## Leucine-rich repeat-containing protein 57 (lrrc57) in Danio rerio

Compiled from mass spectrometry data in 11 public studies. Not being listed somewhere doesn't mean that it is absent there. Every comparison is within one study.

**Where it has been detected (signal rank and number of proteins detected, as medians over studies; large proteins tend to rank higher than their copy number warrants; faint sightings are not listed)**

retina  no. 160 of 1300 (1 study)
brain  no. 280 of 800 (1 study)
sperm  no. 1000 of 4700 (1 study)
eye  no. 1300 of 2700 (1 study)
larva  no. 2000 of 6000 (1 study)
atrium  no. 2100 of 5300 (1 study)
ventricle  no. 2100 of 5000 (1 study)
embryo  no. 3300 of 7700 (1 study)
liver  no. 3100 of 5200 (1 study)
larval trunk  no. 3900 of 5700 (1 study)

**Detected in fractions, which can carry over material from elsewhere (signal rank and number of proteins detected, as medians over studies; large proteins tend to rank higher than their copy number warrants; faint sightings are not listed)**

lens, nucleus  no. 430 of 1500 (1 study)

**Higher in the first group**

zebrafish PAC2 embryonic cell line cultured cells | day 14 (stationary phase) vs day 8 (exponential phase) | 1.9x (n=4)
zebrafish PAC2 embryonic cell line cultured cells | day 28 (late stationary phase) vs day 4 (early exponential phase) | 1.8x (n=3)
zebrafish PAC2 embryonic cell line cultured cells | day 18 (early stationary phase) vs day 7 (mid-exponential phase) | 1.6x (n=3)

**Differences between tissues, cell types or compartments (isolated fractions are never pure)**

lens of adult wild-type AB zebrafish | lens nucleus vs lens cortex | 2.1x higher (n=3)